CCL2 – C-C motif chemokine 2 in Homo sapiens [P13500]

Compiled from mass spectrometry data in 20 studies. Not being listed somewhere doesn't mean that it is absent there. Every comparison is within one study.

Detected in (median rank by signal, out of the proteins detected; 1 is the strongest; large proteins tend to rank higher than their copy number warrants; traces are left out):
- astrocytes (Homo sapiens with Human immunodeficiency virus 1 with Severe acute respiratory syndrome coronavirus 2) [rank 2600 of 5600 (1 study)]
- astrocytes (Homo sapiens with Severe acute respiratory syndrome coronavirus 2) [rank 2600 of 5600 (1 study)]
- monocytes [rank 1900 of 3000 (1 study)]
- astrocytes [rank 2800 of 5600 (1 study)]
- NT2-D1 cells [rank 3100 of 4800 (1 study)]

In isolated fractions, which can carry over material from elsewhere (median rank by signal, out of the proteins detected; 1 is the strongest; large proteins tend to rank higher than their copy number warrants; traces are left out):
- RPE-1 cells, culture medium [rank 57 of 410 (1 study)]
- PANC-1 cells, culture medium [rank 300 of 2800 (1 study)]
- ASC52telo cells, extracellular vesicles [rank 530 of 3700 (1 study)]
- stem cells from human exfoliated deciduous teeth, culture medium [rank 590 of 2100 (1 study)]

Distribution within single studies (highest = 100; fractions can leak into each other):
- lung cancer cell lines culture medium 100, cancer-associated fibroblasts culture medium 54, colorectal cancer cell lines culture medium 36, pancreatic cancer cell lines culture medium 20
- NCI-H23 cells culture medium 100

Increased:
- concentrated conditioned medium of human bone marrow-derived multipotent stromal cells cultured in serum-free medium | IFN-gamma vs untreated | 6x (n=4)
- concentrated conditioned medium of human bone marrow-derived multipotent stromal cells cultured in serum-free medium | CHIR99021 plus IFN-gamma vs untreated | 5.5x (n=4)
- conditioned basal media from primary human coronary artery smooth muscle cells | wild-type anastellin (30 µM, 24 h) vs untreated | quantified only in wild-type anastellin (n=3)
- conditioned basal media from primary human coronary artery smooth muscle cells | L37AY40A mutant anastellin (30 µM, 24 h) vs untreated | quantified only in mutant anastellin (n=3)
- human gingival fibroblasts cultured in vitro | HSV-1 infection 36 h vs 0 h | 2x (n=3)
- human gingival fibroblasts cultured in vitro | HSV-1 infection 48 h vs 0 h | 1.8x (n=3)
- human gingival fibroblasts cultured in vitro | HSV-1 infection 72 h vs 0 h | 2.8x (n=3)
- human iPSC-derived macrophages (KOLF2 line) differentiated in culture | LPS (6 h) vs unstimulated | 4.9x (n=3)
- conditioned medium of human LX-2 hepatic stellate cell line | TGF-β1 vs untreated | 2.7x (n=4)
- human PANC-1 pancreatic cancer cells | RMC-7977 (168 h) vs DMSO | 4.2x (n=3)
- conditioned medium of placenta-derived mesenchymal stromal cells from human donors | IL-1β priming vs unprimed | 6.5x (n=3)

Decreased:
- human A549 lung adenocarcinoma cells | bleomycin (60 ug/mL, 72 h) vs DMSO control | 3x (n=5)
- secretome of human fallopian tube secretory epithelial cells expanded in culture from tubal tissue | 5 µM clomiphene citrate (24 h) vs untreated | 1.7x (n=3)
- culture medium of human kidney PDGFRβ+ mesenchymal cells | TGF-β1 (48 h) vs untreated | 1.4x (n=3)
- human PANC-1 pancreatic carcinoma cells | vvDD-IL2 vaccinia virus infection vs mock | 1.7x (n=4)

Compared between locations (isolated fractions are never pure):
- Homo sapiens culture medium | CAF secretome vs colorectal cancer cell secretome | 1.6x higher (n=9)